Muscle sphingolipids in pancreatic cancer patients with weight loss versus non-cancer controls

Skeletal muscle biopsies were collected during surgery from pancreatic cancer patients who had lost significant body weight, a sign of cancer cachexia, and from patients without cancer undergoing other abdominal operations. Cachexia wastes skeletal muscle and fat, and ceramides, which are sphingolipids built from a sphingoid base and a fatty acid, have been proposed to contribute to muscle atrophy and insulin resistance. A targeted LC-MS/MS panel measured ceramides of several chain lengths and the sphingoid bases.

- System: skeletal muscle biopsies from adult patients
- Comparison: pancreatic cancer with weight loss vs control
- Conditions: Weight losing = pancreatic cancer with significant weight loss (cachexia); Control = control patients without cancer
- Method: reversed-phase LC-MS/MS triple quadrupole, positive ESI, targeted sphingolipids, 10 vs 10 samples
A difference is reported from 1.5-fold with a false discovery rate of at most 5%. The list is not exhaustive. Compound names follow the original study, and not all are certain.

Of 7 compounds compared, none was higher and 3 lower in “Weight losing” than in “Control”.

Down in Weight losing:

| molecule | fold change | q |
| --- | --- | --- |
| Cer 18:1;O2/22:0 | 1.8x | 0.005 |
| Cer 18:1;O2/24:0 | 1.8x | 0.005 |
| Cer 18:1;O2/16:0 | 1.5x | 0.04 |

The lower species are ceramides carrying C16:0, C22:0 and C24:0 acyl chains, spanning both long- and very-long-chain forms. Because the controls do not have cancer, the comparison reflects the presence of pancreatic cancer as well as weight loss. Cachectic muscle may also differ in fibre, fat and connective tissue content, which can shift lipid amounts per sample.